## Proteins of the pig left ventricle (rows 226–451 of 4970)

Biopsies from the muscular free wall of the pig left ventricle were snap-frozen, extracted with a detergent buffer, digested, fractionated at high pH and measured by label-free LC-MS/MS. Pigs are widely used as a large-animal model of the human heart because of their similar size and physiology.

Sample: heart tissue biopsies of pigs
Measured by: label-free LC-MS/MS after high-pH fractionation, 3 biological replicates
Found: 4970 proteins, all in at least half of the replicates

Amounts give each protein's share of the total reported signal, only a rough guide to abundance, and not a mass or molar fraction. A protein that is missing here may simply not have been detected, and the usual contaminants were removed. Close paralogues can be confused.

| Gene name | Protein | Share (%) |
| --- | --- | --- |
| PRKAR1A | protein kinase, cAMP-dependent, regulatory, type I, alpha | 0.078 |
| LAMC1 | laminin, gamma 1 (formerly LAMB2) | 0.078 |
| MYL5 | myosin, light chain 5, regulatory | 0.077 |
| ENSSSCG00000000719 | Uncharacterized protein | 0.077 |
| CRAT | carnitine O-acetyltransferase | 0.076 |
| MYL4 | Myosin light chain 4 | 0.076 |
| TMSB4X | Sus scrofa thymosin beta 4, X-linked (TMSB4X), mRNA. | 0.076 |
| PCCB | Sus scrofa propionyl CoA carboxylase, beta polypeptide (PCCB), nuclear gene encoding mitochondrial protein, mRNA. | 0.076 |
| LRPPRC | leucine-rich pentatricopeptide repeat containing | 0.076 |
| HNRNPK | heterogeneous nuclear ribonucleoprotein K | 0.076 |
| CANX | calnexin | 0.076 |
| CAT | catalase | 0.075 |
| ACOT13 | acyl-CoA thioesterase 13 | 0.075 |
| ENSSSCG00000024355 | adenylate kinase 2 | 0.073 |
| CCT3 | chaperonin containing TCP1, subunit 3 (gamma) | 0.073 |
| CALM3 | Sus scrofa calmodulin 3 (CALM3), mRNA. | 0.073 |
| CPT2 | carnitine palmitoyltransferase 2 | 0.073 |
| ENSSSCG00000030999 | myosin, heavy chain 6, cardiac muscle, alpha | 0.073 |
| YWHAG | tyrosine 3-monooxygenase/tryptophan 5-monooxygenase activation protein, gamma | 0.071 |
| GLUD1 | Sus scrofa glutamate dehydrogenase 1 (GLUD1), nuclear gene encoding mitochondrial protein, mRNA. | 0.071 |
| ACY1 | Sus scrofa aminoacylase 1 (ACY1), mRNA. | 0.071 |
| ENSSSCG00000023595 | adenylate kinase 3 | 0.071 |
| ATP5E | Sus scrofa ATP synthase, H+ transporting, mitochondrial F1 complex, epsilon subunit (ATP5E), nuclear gene encoding mitochondrial protein, mRNA. | 0.071 |
| MYL7 | Myosin regulatory light chain 2, atrial isoform | 0.07 |
| TUBB | Tubulin beta chain | 0.07 |
| ENSSSCG00000002348 | acyl-CoA thioesterase 6 | 0.07 |
| STIP1 |  | 0.069 |
| ENSSSCG00000008409 | Uncharacterized protein | 0.069 |
| CCT6A | Uncharacterized protein | 0.069 |
| ACOT9 | acyl-CoA thioesterase 9 | 0.068 |
| HRC | histidine rich calcium binding protein | 0.068 |
| ENSSSCG00000028002 | Uncharacterized protein | 0.068 |
| RPL4 | ribosomal protein L4 | 0.067 |
| ENSSSCG00000029251 | Uncharacterized protein | 0.067 |
| PPP2R1A | Sus scrofa protein phosphatase 2, regulatory subunit A, alpha (PPP2R1A), mRNA. | 0.066 |
| ENSSSCG00000028729 |  | 0.066 |
| CCT4 | chaperonin containing TCP1, subunit 4 (delta) | 0.065 |
| SERPINC1 | serpin peptidase inhibitor, clade C (antithrombin), member 1 | 0.064 |
| RAN | GTP-binding nuclear protein Ran | 0.064 |
| ENSSSCG00000027879 |  | 0.064 |
| NACA | Uncharacterized protein | 0.064 |
| NDUFS3 | NADH dehydrogenase (ubiquinone) Fe-S protein 3, 30kDa (NADH-coenzyme Q reductase) | 0.063 |
| COX5B | Cytochrome c oxidase subunit 5B, mitochondrial | 0.063 |
| HRG | histidine-rich glycoprotein | 0.063 |
| ENSSSCG00000021091 |  | 0.063 |
| NIT2 | nitrilase family, member 2 | 0.062 |
| RPS3A |  | 0.062 |
| SLC25A12 | solute carrier family 25 (aspartate/glutamate carrier), member 12 | 0.062 |
| PZP | Uncharacterized protein | 0.062 |
| ENSSSCG00000016466 | glutathione S-transferase kappa 1 | 0.062 |
| H-FABP | Fatty acid-binding protein | 0.062 |
| REEP5 | receptor accessory protein 5 | 0.062 |
| LAP3 | Cytosol aminopeptidase | 0.062 |
| TCP1 | t-complex 1 | 0.062 |
| ENSSSCG00000022357 | ribosomal protein S27a | 0.062 |
| OPA1 | optic atrophy 1 (autosomal dominant) | 0.061 |
| HSPB2 | Uncharacterized protein | 0.061 |
| CCT5 | chaperonin containing TCP1, subunit 5 (epsilon) | 0.061 |
| FGA | Fibrinogen alpha chain | 0.061 |
| HNRNPA2B1 |  | 0.061 |
| COQ8A | aarF domain containing kinase 3 | 0.06 |
| NDUFA8 | NADH dehydrogenase (ubiquinone) 1 alpha subcomplex, 8, 19kDa | 0.06 |
| UQCRQ | ubiquinol-cytochrome c reductase, complex III subunit VII, 9.5kDa | 0.06 |
| TPM3 | Sus scrofa tropomyosin 3 (TPM3), mRNA. | 0.059 |
| BCS1L | BC1 (ubiquinol-cytochrome c reductase) synthesis-like | 0.059 |
| MT-ATP8 | ATP synthase F(0) complex subunit 8 | 0.059 |
| GLO1 | glyoxalase I | 0.058 |
| AFG3L2 | AFG3-like AAA ATPase 2 | 0.058 |
| OBSCN |  | 0.057 |
| SPTB | spectrin, beta, erythrocytic | 0.057 |
| ENSSSCG00000008120 | Uncharacterized protein | 0.057 |
| COQ6 | coenzyme Q6 monooxygenase | 0.057 |
| MACROD1 | Sus scrofa MACRO domain containing 1 (MACROD1), mRNA. | 0.056 |
| GSTZ1 | glutathione S-transferase zeta 1 | 0.056 |
| PRDX1 | peroxiredoxin 1 | 0.056 |
| ANXA11 | Annexin | 0.056 |
| PRKACA | protein kinase, cAMP-dependent, catalytic, alpha | 0.056 |
| HSPA4 | heat shock 70kDa protein 4 | 0.055 |
| ITIH4 | inter-alpha-trypsin inhibitor heavy chain family, member 4 | 0.055 |
| GYG1 | glycogenin 1 | 0.055 |
| LGALS1 | lectin, galactoside-binding, soluble, 1 | 0.055 |
| ENSSSCG00000012459 | apolipoprotein O-like | 0.055 |
| NPEPPS | aminopeptidase puromycin sensitive | 0.054 |
| HNRNPU | heterogeneous nuclear ribonucleoprotein U (scaffold attachment factor A) | 0.054 |
| RPL5 | Sus scrofa ribosomal protein L5 (RPL5), mRNA. | 0.054 |
| ENSSSCG00000017090 | Annexin | 0.054 |
| ACSF2 | acyl-CoA synthetase family member 2 | 0.054 |
| RPL6 | Sus scrofa ribosomal protein L6 (RPL6), mRNA. | 0.054 |
| ENSSSCG00000016998 | nucleophosmin (nucleolar phosphoprotein B23, numatrin) | 0.054 |
| ENSSSCG00000011343 | microtubule-associated protein 4 | 0.054 |
| EZR | ezrin | 0.053 |
| ACSS3 | acyl-CoA synthetase short-chain family member 3 | 0.053 |
| DBI | Sus scrofa diazepam binding inhibitor (GABA receptor modulator, acyl-CoA binding protein) (DBI), mRNA. | 0.053 |
| RPLP2 | 60S acidic ribosomal protein P2 | 0.053 |
| SERPINA3-2 | Sus scrofa alpha-1-antichymotrypsin 2 (SERPINA3-2), mRNA. | 0.052 |
| LOC396903 | myosin, heavy chain 10, non-muscle | 0.052 |
| RPS4X | Sus scrofa ribosomal protein S4 (RPS4), mRNA. | 0.052 |
| CYB5R1 | cytochrome b5 reductase 1 | 0.052 |
| ENSSSCG00000030371 | Uncharacterized protein | 0.052 |
| LETM1 | leucine zipper-EF-hand containing transmembrane protein 1 | 0.052 |
| PPIF | Peptidyl-prolyl cis-trans isomerase | 0.051 |
| KTN1 | kinectin 1 (kinesin receptor) | 0.051 |
| NDUFB10 | NADH dehydrogenase (ubiquinone) 1 beta subcomplex, 10, 22kDa | 0.051 |
| GYS1 | Sus scrofa glycogen synthase 1 (muscle) (GYS1), mRNA. | 0.051 |
| ENSSSCG00000029732 | Uncharacterized protein | 0.051 |
| ENSSSCG00000017939 |  | 0.05 |
| ATP5D | ATP synthase, H+ transporting, mitochondrial F1 complex, delta subunit | 0.05 |
| EEF1D | Uncharacterized protein | 0.05 |
| ABHD11 | abhydrolase domain containing 11 | 0.05 |
| EEF1G | Elongation factor 1-gamma | 0.05 |
| LAMB1 | laminin, beta 1 | 0.05 |
| CYB5A | Sus scrofa cytochrome b5 type A (microsomal) (CYB5A), mRNA. | 0.05 |
| MVP | major vault protein | 0.049 |
| ESD | Sus scrofa esterase D (ESD), mRNA. | 0.049 |
| ENSSSCG00000027353 | ribosomal protein S7 | 0.049 |
| ACTN2 | actinin, alpha 2 | 0.049 |
| NIPSNAP3B | nipsnap homolog 3B (C. elegans) | 0.049 |
| ALDH5A1 | aldehyde dehydrogenase 5 family, member A1 | 0.049 |
| RPS9 | ribosomal protein S9 | 0.048 |
| DNASE1L2 | enoyl-CoA delta isomerase 1 | 0.048 |
| CFB | Sus scrofa complement factor B (CFB), mRNA. | 0.048 |
| ACTN4 | Uncharacterized protein | 0.047 |
| PSMA1 | Proteasome subunit alpha type | 0.047 |
| ILK | integrin-linked kinase | 0.047 |
| TIMM44 | translocase of inner mitochondrial membrane 44 homolog (yeast) | 0.047 |
| GPT | Alanine aminotransferase 1 | 0.047 |
| IDH1 | isocitrate dehydrogenase 1 (NADP+), soluble | 0.047 |
| SMPX | Sus scrofa small muscle protein, X-linked (SMPX), mRNA. | 0.047 |
| CALU | calumenin | 0.047 |
| ECH1 | delta(3,5)-Delta(2,4)-dienoyl-CoA isomerase, mitochondrial | 0.046 |
| TPM4 | Tropomyosin alpha-4 chain | 0.046 |
| ECI2 | enoyl-CoA delta isomerase 2 | 0.046 |
| CALD1 | caldesmon 1 | 0.046 |
| FKBP3 |  | 0.046 |
| RPL8 | ribosomal protein L8 | 0.046 |
| DBT | dihydrolipoamide branched chain transacylase E2 | 0.045 |
| RPL7A | ribosomal protein L7a | 0.045 |
| ADH5 | alcohol dehydrogenase 5 (class III), chi polypeptide | 0.045 |
| ISOC2 | isochorismatase domain containing 2 | 0.045 |
| LMNB1 | lamin B1 | 0.045 |
| COL14A1 | collagen, type XIV, alpha 1 | 0.045 |
| MLIP |  | 0.045 |
| ENSSSCG00000030298 | Uncharacterized protein | 0.044 |
| AASS | aminoadipate-semialdehyde synthase | 0.044 |
| COMT | catechol-O-methyltransferase | 0.044 |
| PFN1 | Uncharacterized protein | 0.044 |
| NDUFA10 | NADH dehydrogenase (ubiquinone) 1 alpha subcomplex, 10, 42kDa | 0.044 |
| ATM | Serine-protein kinase ATM | 0.044 |
| ENSSSCG00000003903 |  | 0.044 |
| ENSSSCG00000000071 | suppression of tumorigenicity 13 (colon carcinoma) (Hsp70 interacting protein) | 0.044 |
| TST | thiosulfate sulfurtransferase (rhodanese) | 0.043 |
| EIF4H | eukaryotic translation initiation factor 4H | 0.043 |
| PLG | plasminogen | 0.043 |
| CYB5R3 | cytochrome b5 reductase 3 | 0.043 |
| MYL6 | Sus scrofa myosin, light chain 6, alkali, smooth muscle and non-muscle (MYL6), mRNA. | 0.043 |
| CHCHD3 | coiled-coil-helix-coiled-coil-helix domain containing 3 | 0.043 |
| ENSSSCG00000011266 | Uncharacterized protein | 0.043 |
| EPB41L3 | erythrocyte membrane protein band 4.1-like 3 | 0.043 |
| GPD2 | Uncharacterized protein | 0.043 |
| ENSSSCG00000028448 | leucine aminopeptidase 3 | 0.043 |
| CTNNA1 | catenin (cadherin-associated protein), alpha 1, 102kDa | 0.043 |
| COX2 | Cytochrome c oxidase subunit 2 | 0.042 |
| NUDFV2 | NADH dehydrogenase (ubiquinone) flavoprotein 2, 24kDa | 0.042 |
| SERPINA1 | serpin peptidase inhibitor, clade A (alpha-1 antiproteinase, antitrypsin), member 1 | 0.042 |
| RPL15 | ribosomal protein L15 | 0.042 |
| PDIA4 | protein disulfide isomerase family A, member 4 | 0.042 |
| PCBP1 | poly(rC) binding protein 1 | 0.042 |
| BCAT2 | Branched-chain-amino-acid aminotransferase, mitochondrial | 0.042 |
| ME3 | malic enzyme 3, NADP(+)-dependent, mitochondrial | 0.041 |
| PCMT1 | Sus scrofa protein-L-isoaspartate (D-aspartate) O-methyltransferase (PCMT1), mRNA. | 0.041 |
| EPRS | glutamyl-prolyl-tRNA synthetase | 0.041 |
| YWHAB | tyrosine 3-monooxygenase/tryptophan 5-monooxygenase activation protein, beta | 0.041 |
| HMGCL | 3-hydroxymethyl-3-methylglutaryl-CoA lyase | 0.041 |
| LOC654323 |  | 0.041 |
| FAM162A | family with sequence similarity 162, member A | 0.041 |
| IARS2 | Uncharacterized protein | 0.041 |
| HIBADH |  | 0.041 |
| ENSSSCG00000016607 | NADH dehydrogenase (ubiquinone) 1 alpha subcomplex, 5 | 0.041 |
| TRAPPC9 | trafficking protein particle complex 9 | 0.041 |
| HNRNPA1L2 | Sus scrofa heterogeneous nuclear ribonucleoprotein A1 (HNRNPA1), mRNA. | 0.041 |
| ANXA1 | annexin A1 | 0.041 |
| RTCB | RNA 2,3-cyclic phosphate and 5-OH ligase | 0.041 |
| PFKL | phosphofructokinase, liver | 0.04 |
| TAGLN | transgelin | 0.04 |
| PSME1 | Sus scrofa proteasome (prosome, macropain) activator subunit 1 (PA28 alpha) (PSME1), mRNA. | 0.04 |
| C4A | Sus scrofa complement C4 (C4), mRNA. | 0.04 |
| ENSSSCG00000014371 | NADH dehydrogenase [ubiquinone] 1 alpha subcomplex subunit 2 | 0.04 |
| ENSSSCG00000027344 |  | 0.04 |
| CLTC | clathrin heavy chain 1 | 0.04 |
| ENSSSCG00000016881 | ATP synthase, H+ transporting, mitochondrial Fo complex, subunit d | 0.04 |
| ENSSSCG00000008309 | sepiapterin reductase (7,8-dihydrobiopterin:NADP+ oxidoreductase) | 0.04 |
| CACYBP | calcyclin binding protein | 0.04 |
| NONO | Uncharacterized protein | 0.04 |
| RPL18 | 60S ribosomal protein L18 | 0.04 |
| NDRG2 | NDRG family member 2 | 0.039 |
| DCTN1 | dynactin 1 | 0.039 |
| HSPG2 | Uncharacterized protein | 0.039 |
| ENSSSCG00000003930 | ribosomal protein S8 | 0.039 |
| ENSSSCG00000029589 |  | 0.039 |
| ITGB1 | integrin, beta 1 (fibronectin receptor, beta polypeptide, antigen CD29 includes MDF2, MSK12) | 0.039 |
| RPS19 | Uncharacterized protein | 0.038 |
| ENSSSCG00000020750 | Uncharacterized protein | 0.038 |
| ENSSSCG00000000047 | NADH dehydrogenase [ubiquinone] 1 alpha subcomplex subunit 6 | 0.038 |
| VAPB | Sus scrofa VAMP (vesicle-associated membrane protein)-associated protein B and C (VAPB), mRNA. | 0.038 |
| RPL7 | ribosomal protein L7 | 0.038 |
| COL6A2 | Uncharacterized protein | 0.037 |
| ENSSSCG00000029802 |  | 0.037 |
| PSMC3 | proteasome (prosome, macropain) 26S subunit, ATPase, 3 | 0.037 |
| PYGL | phosphorylase, glycogen, liver | 0.037 |
| CCT7 | chaperonin containing TCP1, subunit 7 (eta) | 0.037 |
| QDPR | quinoid dihydropteridine reductase | 0.037 |
| EPHX1 | Sus scrofa epoxide hydrolase 1, microsomal (xenobiotic) (EPHX1), mRNA. | 0.036 |
| SERBP1 | SERPINE1 mRNA binding protein 1 | 0.036 |
| LRPAP1 | Sus scrofa low density lipoprotein receptor-related protein associated protein 1 (LRPAP1), mRNA. | 0.036 |
| LAMB2 | laminin, beta 2 (laminin S) | 0.036 |
| GSTP1 | Uncharacterized protein | 0.036 |
| PDCD6IP | programmed cell death 6 interacting protein | 0.036 |
| PABPC4 | poly(A) binding protein, cytoplasmic 4 (inducible form) | 0.036 |
| DNAJA4 | Sus scrofa DnaJ (Hsp40) homolog, subfamily A, member 4 (DNAJA4), mRNA. | 0.036 |
| CDH2 | cadherin 2, type 1, N-cadherin (neuronal) | 0.035 |
| PACSIN3 | Uncharacterized protein | 0.035 |
| ENSSSCG00000026127 | Uncharacterized protein | 0.035 |
| SNRPD3 | small nuclear ribonucleoprotein D3 polypeptide 18kDa | 0.035 |
| ENSSSCP00000017650 | septin 7 | 0.035 |
| EIF3A | eukaryotic translation initiation factor 3, subunit A | 0.035 |
| EHD1 | EH-domain containing 1 | 0.035 |